== XP_001927122.3 adipocyte plasma membrane-associated protein in Sus scrofa ==

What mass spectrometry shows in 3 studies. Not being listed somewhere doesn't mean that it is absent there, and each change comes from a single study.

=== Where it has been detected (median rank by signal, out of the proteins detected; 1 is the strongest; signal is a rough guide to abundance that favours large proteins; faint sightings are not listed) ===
heart [#620 of 900 (1 study)]
skeletal muscle [#900 of 1800 (2 studies, 870 to 930)]
muscle satellite cells [#1200 of 2700 (1 study)]
skeletal muscle (thigh) [#1200 of 1700 (1 study)]